**Sus scrofa SLC8A2, Sodium/calcium exchanger 1 [A0A480E1X2]**

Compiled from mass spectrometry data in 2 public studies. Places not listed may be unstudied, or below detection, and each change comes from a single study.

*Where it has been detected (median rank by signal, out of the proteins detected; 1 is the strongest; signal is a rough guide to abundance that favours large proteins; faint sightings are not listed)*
• cerebral cortex | rank 300 of 4600 (1 study)
• caudate nucleus | rank 610 of 5100 (1 study)
• pituitary gland | rank 2900 of 6400 (1 study)